# Homo sapiens TFB2M (Dimethyladenosine transferase 2, mitochondrial) [Q9H5Q4] (entries 1 to 258 of 517)

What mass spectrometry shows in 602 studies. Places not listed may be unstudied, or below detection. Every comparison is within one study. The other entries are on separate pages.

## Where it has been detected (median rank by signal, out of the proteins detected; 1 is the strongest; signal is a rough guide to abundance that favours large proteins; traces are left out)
  PEO1 cells | no. 610 of 6300 (1 study)
  THP-1 macrophages (Homo sapiens with Vaccinia virus) | no. 720 of 7200 (1 study)
  fibroblasts (Homo sapiens with Human betaherpesvirus 5) | no. 920 of 6900 (1 study)
  giant cell tumor of bone cells | no. 980 of 7000 (1 study)
  prostate tumor orthograft (Homo sapiens with Mus musculus) | no. 700 of 3000 (1 study)
  SF188 cells | no. 680 of 2800 (1 study)
  OV231 cells | no. 1100 of 7200 (1 study)
  OE19 cells | no. 900 of 3200 (1 study)
  osteosarcoma cells | no. 1400 of 7100 (1 study)
  NCI-H23 cells | no. 1300 of 6100 (2 studies, 770 to 1800)
  KYSE-270 cells | no. 1600 of 8300 (1 study)
  SK-MEL-2 cells | no. 1400 of 6600 (1 study)
  1BR3-hTERT cells | no. 1500 of 7400 (1 study)
  A375R cells | no. 1300 of 5600 (1 study)
  bone marrow mesenchymal stem cells | no. 1500 of 7100 (1 study)
  OVCAR-3 cells | no. 1700 of 8700 (2 studies, 1000 to 2300)
  skeletal muscle fibers | no. 760 of 1800 (3 studies, 540 to 1100)
  MFM223 and MDA-MB-231 cells | no. 1600 of 6900 (1 study)
  MIA PaCa-2 cells | no. 1500 of 6100 (9 studies, middle half 1400 to 1900)
  SK-MEL-147 cells | no. 1700 of 8000 (1 study)
  EGI-1 cells | no. 1500 of 5800 (1 study)
  SNU-423 cells | no. 1600 of 6600 (1 study)
  1321N1 cells | no. 2000 of 11000 (1 study)
  pancreatic cancer cells | no. 1600 of 6300 (3 studies, 1300 to 1700)
  A375 cells | no. 1600 of 6000 (13 studies, middle half 1400 to 1800)
  MDA-MB-435 cells | no. 920 of 2000 (1 study)
  cervical squamous cell carcinoma cells | no. 1600 of 6300 (1 study)
  LNCaP cells | no. 1600 of 6100 (6 studies, 1300 to 2100)
  SCaBER cells | no. 1500 of 5400 (1 study)
  glioma stem cells | no. 1800 of 7000 (3 studies, 1500 to 5500)
  MEG-01 cells | no. 1800 of 7300 (2 studies, 1700 to 1900)
  PSN1 cells | no. 2000 of 8900 (1 study)
  Flp-In T-REx 293 cells | no. 2000 of 8300 (1 study)
  22Rv1 cells | no. 1600 of 5100 (8 studies, middle half 1400 to 1900)
  CD4+ T cells | no. 1900 of 7700 (1 study)
  OVSAHO cells | no. 1600 of 5000 (1 study)
  HSC-6 cells | no. 1300 of 3200 (1 study)
  low-grade serous ovarian cancer cells | no. 1300 of 3400 (1 study)
  LNCaP AI cells | no. 1900 of 6700 (1 study)
  cultured breast cell line | no. 1900 of 6900 (1 study)
  Hep3B2.1-7 cells | no. 1900 of 6600 (1 study)
  SH-SY5Y cells | no. 2000 of 7500 (13 studies, middle half 1600 to 2500)
  Panc 10.05 cells | no. 1700 of 5500 (1 study)
  SNU-C5 cells (Homo sapiens with Escherichia coli) | no. 2200 of 9100 (1 study)
  K562 cells | no. 1800 of 6200 (20 studies, middle half 1300 to 2300)
  NCI-H660 cells | no. 2300 of 9500 (1 study)
  BE(2)-C cells | no. 2100 of 7400 (1 study)
  lymphoma cell lines | no. 2300 of 9100 (1 study)
  MDA-MB-231-LM2 cells | no. 1800 of 5600 (1 study)
  SKM-1 cells | no. 1900 of 6000 (1 study)
  A549 cells (Homo sapiens with Influenza A virus) | no. 2100 of 7100 (4 studies, 1800 to 2300)
  liver spheroids | no. 1900 of 5900 (1 study)
  A549 cells (Homo sapiens with Human adenovirus C serotype 5) | no. 1900 of 5600 (1 study)
  KM12SM cells | no. 2000 of 6700 (1 study)
  OCI-AML2 cells | no. 1800 of 5200 (2 studies, 1500 to 2200)
  BLM cells | no. 2200 of 7700 (1 study)
  WM239A cells | no. 2100 of 7200 (1 study)
  H1299 cells | no. 2200 of 7300 (3 studies, 1600 to 2800)
  SU.86.86 cells | no. 2200 of 7900 (1 study)
  TT cells | no. 2300 of 8100 (1 study)
  A549 cells (Homo sapiens with Simian adenovirus Y25 with Severe acute respiratory syndrome coronavirus 2) | no. 2000 of 6400 (1 study)
  neuroblastoma cells | no. 1600 of 3800 (1 study)
  OMM2.3 cells | no. 1500 of 3300 (1 study)
  cultured cancer cells | no. 2300 of 8300 (1 study)
  ovarian clear cell carcinoma cells | no. 2000 of 6100 (1 study)
  OV81.2 cells | no. 2200 of 7200 (1 study)
  blastocyst | no. 2000 of 5800 (1 study)
  MEL202 R625G-DEG cells | no. 2300 of 7900 (1 study)
  BT-474 cells | no. 2000 of 5800 (4 studies, 1100 to 3200)
  NCI-H1975 cells | no. 2300 of 7900 (1 study)
  SNU-C5 cells | no. 2300 of 8000 (1 study)
  LS180 cells | no. 2700 of 11000 (1 study)
  A2780 cells | no. 2200 of 7300 (3 studies, 1800 to 3200)
  VL-17A cells | no. 2100 of 6100 (1 study)
  cancer cell lines | no. 2200 of 6900 (2 studies, 2000 to 2400)
  hepatocytes | no. 1900 of 5200 (2 studies, 1900 to 2000)
  HL-60 cells | no. 2000 of 5500 (4 studies, 1900 to 2500)
  HMC3 cells | no. 2400 of 8100 (2 studies, 2200 to 2600)
  MCF10A cells | no. 2300 of 7200 (5 studies, 1000 to 2700)
  HCCLM3 cells | no. 2100 of 5800 (1 study)
  fibroblasts | no. 2300 of 7200 (2 studies, 1800 to 2800)
  RD cells | no. 2400 of 7700 (2 studies, 1900 to 2900)
  HaCaT cells (Homo sapiens with Human alphaherpesvirus 1) | no. 2100 of 5800 (1 study)
  SK-N-SH cells (Homo sapiens with Severe acute respiratory syndrome coronavirus 2) | no. 1900 of 4600 (1 study)
  PC-3 cells | no. 2300 of 6600 (8 studies, middle half 2000 to 2600)
  T47D cells | no. 2100 of 5600 (5 studies, 1300 to 3300)
  H460 cells | no. 2200 of 6500 (1 study)
  UM-UC-3 cells | no. 2000 of 5200 (1 study)
  prostate cancer cells | no. 2300 of 7100 (3 studies, 470 to 2600)
  DU145 cells | no. 2200 of 6200 (2 studies, 2100 to 2300)
  osteoblasts | no. 2400 of 7100 (1 study)
  bone marrow plasma cells | no. 2200 of 5900 (1 study)
  SK-MEL-28 cells | no. 2300 of 7000 (2 studies, 1700 to 3000)
  JSQ-3 cells | no. 1600 of 3300 (1 study)
  Huh7 cells | no. 2400 of 7400 (9 studies, middle half 2000 to 2600)
  SK-BR-3 cells | no. 1900 of 4400 (2 studies, 1800 to 1900)
  H441 cells | no. 2500 of 7700 (2 studies, 2300 to 2700)
  HT-1080 cells | no. 2000 of 5000 (5 studies, 1300 to 2600)
  RH36 cells | no. 1900 of 4300 (1 study)
  glioblastoma stem cells | no. 1400 of 2500 (1 study)
  Huh7 cells (Homo sapiens with SARS coronavirus) | no. 2300 of 6500 (1 study)
  RKO cells | no. 2100 of 5600 (8 studies, middle half 1900 to 2400)
  tumor pericytes | no. 2100 of 5600 (1 study)
  A549 cells | no. 2300 of 6500 (24 studies, middle half 2000 to 2700)
  LUHMES cells | no. 2000 of 4700 (2 studies, 1700 to 2200)
  D283 Med cells | no. 2800 of 9600 (1 study)
  MM.1S cells | no. 2200 of 5900 (7 studies, 1700 to 3400)
  HepG2 cells | no. 2300 of 6400 (18 studies, middle half 2000 to 3000)
  SCC-25 cells | no. 1700 of 3300 (1 study)
  AML cells | no. 2300 of 6200 (2 studies, 1800 to 2800)
  T-REx-293 cells | no. 2700 of 8900 (1 study)
  ES-2 cells | no. 2000 of 4800 (1 study)
  SW480 cells | no. 2400 of 6900 (7 studies, 1900 to 4200)
  skeletal muscle | no. 2100 of 5100 (1 study)
  Huh7 cells (Homo sapiens with MERS coronavirus) | no. 2400 of 6900 (1 study)
  proximal tubular epithelial cells | no. 2300 of 6400 (1 study)
  Panc-1 cells | no. 2400 of 6600 (5 studies, 1900 to 2500)
  KM12C cells | no. 2400 of 6800 (1 study)
  BT-20 cells | no. 2300 of 6000 (2 studies, 2200 to 2400)
  MelJuSo cells | no. 2100 of 5000 (2 studies, 1700 to 2500)
  SIG-M5 cells | no. 2300 of 5800 (1 study)
  glioblastoma cells | no. 2800 of 8700 (2 studies, 1600 to 3900)
  HCT116 cells | no. 2300 of 6100 (22 studies, middle half 2100 to 3000)
  SK-N-BE(2) cells (Homo sapiens with Human alphaherpesvirus 3) | no. 2200 of 5600 (1 study)
  keratinocytes | no. 2100 of 4900 (1 study)
  SK-N-SH cells | no. 1700 of 3300 (1 study)
  SW1990 cells | no. 2500 of 7000 (1 study)
  SK-N-BE(2)-C cells | no. 2100 of 4700 (1 study)
  HaCaT cells | no. 2800 of 8400 (3 studies, 2100 to 3300)
  K029A cells | no. 2500 of 6600 (1 study)
  Ramos cells | no. 2500 of 6600 (3 studies, 820 to 3200)
  A549-ACE2 cells (Homo sapiens with Severe acute respiratory syndrome-related coronavirus) | no. 2300 of 5700 (1 study)
  JHOC-5 cells | no. 2500 of 6900 (2 studies, 2100 to 3000)
  SiHa cells (Homo sapiens with Human papillomavirus type 16) | no. 1900 of 3900 (1 study)
  bladder cancer cell lines | no. 2100 of 4900 (1 study)
  gastric cancer cell lines | no. 2700 of 7500 (1 study)
  SK-N-SH cells (Homo sapiens with West Nile virus) | no. 1800 of 3200 (1 study)
  fibroblasts (Homo sapiens with human cytomegalovirus) | no. 2500 of 6600 (1 study)
  HUVEC-CS cells | no. 2400 of 5900 (1 study)
  N/TERT-1 keratinocytes | no. 2600 of 6900 (1 study)
  AsPC-1 cells | no. 2300 of 5300 (2 studies, 2200 to 2400)
  OVCAR-8 cells | no. 2600 of 6600 (1 study)
  HFFF-TERT fibroblasts (Homo sapiens with Human betaherpesvirus 5) | no. 2600 of 7000 (2 studies, 2400 to 2800)
  A673 cells | no. 2400 of 5900 (2 studies, 1900 to 3000)
  OCI-AML5 cells | no. 2400 of 5900 (1 study)
  KG-1 cells | no. 2500 of 6000 (1 study)
  iPSC-derived endothelial cells | no. 2600 of 6700 (1 study)
  colon cancer cells | no. 2500 of 6100 (1 study)
  trophectoderm-like cells | no. 3000 of 8600 (1 study)
  HAP1 cells | no. 2700 of 7200 (8 studies, middle half 2600 to 3500)
  U-87 MG cells | no. 2900 of 7900 (2 studies, 2300 to 3500)
  QH cells | no. 1900 of 3500 (1 study)
  A549-hACE2 cells (Homo sapiens with Severe acute respiratory syndrome coronavirus 2) | no. 2700 of 6700 (1 study)
  VM-Cub-1 cells | no. 1600 of 2400 (1 study)
  A549-hACE2 cells | no. 2700 of 6700 (1 study)
  A431 cells | no. 2900 of 8000 (2 studies, 2500 to 3300)
  SUM159PT cells | no. 2500 of 5600 (5 studies, 2000 to 3300)
  NB1 cells | no. 3000 of 8300 (2 studies, 2900 to 3100)
  GP2d cells | no. 2600 of 6200 (1 study)
  OECM-1 cells | no. 2700 of 6700 (1 study)
  PLB-985 cells | no. 2500 of 5900 (1 study)
  Calu-3 cells | no. 2800 of 7400 (2 studies, 2400 to 3300)
  T24 cells | no. 2900 of 7700 (2 studies, 2100 to 3700)
  SW1463 cells | no. 3100 of 8600 (1 study)
  OCI-Ly1 cells | no. 3000 of 7900 (1 study)
  SK-N-SH cells (Homo sapiens with Japanese encephalitis virus) | no. 1900 of 3200 (1 study)
  kidney tubular epithelial cells | no. 3200 of 9200 (1 study)
  kidney | no. 2700 of 6400 (1 study)
  THP-1 cells (Homo sapiens with Semliki Forest virus) | no. 2400 of 4900 (1 study)
  Caki-1 cells | no. 1900 of 3400 (1 study)
  induced pluripotent stem cells | no. 3000 of 7800 (13 studies, middle half 2600 to 3300)
  A549 cells (Homo sapiens with Influenza B virus) | no. 2500 of 5300 (1 study)
  MCF-7 cells | no. 2800 of 6900 (15 studies, middle half 2200 to 3400)
  HCC1937 cells | no. 2200 of 4100 (1 study)
  mammary epithelial and breast cancer cell lines | no. 2200 of 4300 (1 study)
  U2OS cells | no. 2800 of 6600 (13 studies, middle half 2300 to 3100)
  ME-1 cells | no. 2600 of 5800 (1 study)
  patient-derived tumoroids | no. 2800 of 6600 (1 study)
  HEL cells | no. 2500 of 5500 (1 study)
  BT-549 cells | no. 2900 of 7000 (3 studies, 2700 to 3300)
  SK-N-BE(2) cells | no. 2800 of 6600 (2 studies, 2500 to 3100)
  HPAC cells | no. 2700 of 6100 (1 study)
  RC-K8 cells | no. 3000 of 7800 (1 study)
  LS1034 cells | no. 3100 of 7900 (1 study)
  pluripotent stem cells | no. 2600 of 5600 (1 study)
  THP-1 cells | no. 2700 of 5900 (11 studies, middle half 2200 to 3400)
  SD-1 cells | no. 2600 of 5700 (1 study)
  Hs 578T cells | no. 2700 of 5800 (1 study)
  iPSC-derived macrophages | no. 3400 of 9100 (1 study)
  MD55A3 cells | no. 3100 of 7700 (1 study)
  DLD-1 cells | no. 2900 of 6600 (5 studies, 2400 to 4600)
  heart left ventricle | no. 2900 of 6800 (2 studies, 2500 to 3300)
  A-498 cells | no. 2600 of 5300 (2 studies, 2300 to 2900)
  HT-29 cells | no. 3100 of 7500 (5 studies, 2000 to 4100)
  PC-3 and PC-3M cells | no. 1800 of 2600 (1 study)
  Calu-3 cells (Homo sapiens with Severe acute respiratory syndrome coronavirus 2) | no. 3100 of 7400 (3 studies, 2800 to 3300)
  KM12 cells | no. 2700 of 5500 (2 studies, 2600 to 2700)
  A431/CCKBR cells | no. 2100 of 3500 (1 study)
  germinal vesicle oocytes | no. 2800 of 6000 (1 study)
  2-cell embryo | no. 2800 of 6100 (1 study)
  MDA-MB-468 cells | no. 2800 of 6200 (4 studies, 1500 to 3400)
  adrenal gland | no. 3000 of 6900 (2 studies, 1700 to 4400)
  U1 cells (Homo sapiens with Human immunodeficiency virus 1) | no. 2900 of 6400 (1 study)
  HPNE cells | no. 2600 of 4900 (1 study)
  OCI-AML3 cells | no. 2400 of 4300 (3 studies, 2300 to 2700)
  A549-ACE2 cells (Homo sapiens with Severe acute respiratory syndrome coronavirus 2) | no. 2800 of 5700 (3 studies, 2400 to 3100)
  HLE-B3 cells | no. 2500 of 4600 (1 study)
  SW620 cells | no. 3000 of 6800 (3 studies, 2500 to 3300)
  Ishikawa cells | no. 3000 of 6800 (1 study)
  melanoma | no. 3200 of 7400 (2 studies, 2900 to 3400)
  U937 cells | no. 2800 of 5800 (5 studies, 2000 to 3600)
  AC16 cells | no. 3000 of 6500 (2 studies, 2300 to 3700)
  MM6 cells | no. 2900 of 5900 (1 study)
  embryonic stem cells | no. 3200 of 7200 (5 studies, 2500 to 3500)
  UT-7 cells | no. 2800 of 5900 (1 study)
  HepAD38 cells | no. 2500 of 4400 (1 study)
  breast tumor | no. 2800 of 5700 (2 studies, 2300 to 3300)
  Jurkat cells | no. 3200 of 7500 (7 studies, 2500 to 4300)
  kidney tubules | no. 2600 of 5000 (1 study)
  DAOY cells | no. 3100 of 7000 (1 study)
  HEK293T cells | no. 3100 of 7000 (23 studies, middle half 2500 to 3500)
  A549-ACE2 cells | no. 2800 of 5700 (3 studies, 2500 to 2900)
  MDA-MB-231 cells | no. 3000 of 6300 (14 studies, middle half 2300 to 3700)
  glioblastoma primary cells | no. 2100 of 3200 (1 study)
  IMR-90 cells | no. 3300 of 7500 (1 study)
  kidney cortex | no. 3000 of 6200 (1 study)
  Capan-2 cells | no. 2700 of 4900 (1 study)
  Mono-Mac-6 cells | no. 3000 of 6000 (1 study)
  HMy2.C1R cells | no. 3400 of 7700 (1 study)
  primary hepatocytes | no. 2800 of 5400 (2 studies, 2400 to 3300)
  Caco-2 cells | no. 2800 of 5200 (5 studies, 1700 to 3600)
  RERF-LC-KJ cells | no. 2200 of 3300 (1 study)
  NB4 cells | no. 3000 of 6000 (1 study)
  A549 cells (Homo sapiens with Severe acute respiratory syndrome coronavirus 2) | no. 2300 of 3600 (3 studies, 1900 to 2500)
  THP-1 macrophages | no. 2900 of 5500 (6 studies, 800 to 3600)
  HEK293T cells (Homo sapiens with Severe acute respiratory syndrome coronavirus 2) | no. 2800 of 5200 (1 study)
  HEL92.1.7 cells | no. 3000 of 5800 (1 study)
  NCI-H292 cells | no. 3000 of 6000 (1 study)
  HEK293 cells | no. 3300 of 7100 (24 studies, middle half 2800 to 4100)
  RS4;11 cells | no. 3000 of 5800 (1 study)
  MCF7 and T47D cells | no. 3400 of 7400 (1 study)
  T-ALL cells | no. 3400 of 7500 (1 study)
  LS174T cells | no. 2700 of 4700 (2 studies, 2200 to 3200)
  HPAF-II cells | no. 2800 of 4900 (1 study)
  cancer-associated fibroblasts | no. 3200 of 6400 (1 study)
  LM3 cells | no. 2900 of 5300 (1 study)
  451Lu cells | no. 2500 of 4000 (1 study)
  HSMM-C3 cells | no. 2600 of 4100 (1 study)
  EA.hy926 cells | no. 3600 of 7900 (2 studies, 3400 to 3800)
  SET-2 cells | no. 3100 of 5900 (1 study)
  SKOV3-IP1 cells | no. 3200 of 6300 (1 study)
  SeAx cells | no. 2400 of 3500 (1 study)
  MOLM-13 cells | no. 3100 of 5800 (3 studies, 2200 to 4000)
  Caco-2 cells (Homo sapiens with Severe acute respiratory syndrome coronavirus 2) | no. 2900 of 4900 (3 studies, 2600 to 3200)
  Huh7 cells (Homo sapiens with Severe acute respiratory syndrome coronavirus 2) | no. 3600 of 7600 (1 study)
  umbilical vein endothelial cells | no. 3300 of 6500 (1 study)
  embryoid bodies | no. 3500 of 7200 (1 study)
  NIH:OVCAR-3 cells | no. 2900 of 4900 (1 study)